**SMCHD1 (Structural maintenance of chromosomes flexible hinge domain containing 1), Sus scrofa**

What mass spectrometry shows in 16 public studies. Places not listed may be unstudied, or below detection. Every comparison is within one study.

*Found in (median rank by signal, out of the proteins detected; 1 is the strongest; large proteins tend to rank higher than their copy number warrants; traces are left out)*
- artery [no. 99 of 2100 (1 study)]
- ileal contents [no. 150 of 270 (1 study)]
- granulosa cells [no. 710 of 3100 (1 study)]
- heart left ventricle [no. 1300 of 3500 (1 study)]
- peripheral blood mononuclear cells [no. 1300 of 2800 (1 study)]
- pancreatic ductal organoids [no. 2200 of 8300 (1 study)]
- anterior pituitary cells [no. 2300 of 6400 (1 study)]
- pituitary gland [no. 2500 of 6400 (1 study)]
- lung [no. 2600 of 6100 (1 study)]
- proximal colon [no. 2000 of 3500 (1 study)]
- cerebral cortex [no. 2400 of 4600 (1 study)]
- jejunum [no. 2200 of 3500 (1 study)]
- endometrium [no. 2700 of 5100 (1 study)]
- left atrium [no. 2800 of 5200 (1 study)]
- pancreas [no. 3100 of 6500 (2 studies, 2900 to 3300)]
- right atrium [no. 2900 of 5200 (1 study)]
- right ventricle [no. 2900 of 5000 (1 study)]
- left ventricle [no. 2900 of 5000 (1 study)]
- lung [no. 3100 of 4600 (1 study)]

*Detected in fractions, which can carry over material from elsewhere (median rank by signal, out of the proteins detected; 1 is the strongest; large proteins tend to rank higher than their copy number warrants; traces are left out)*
- artery, decellularized extracellular matrix [no. 140 of 2400 (1 study)]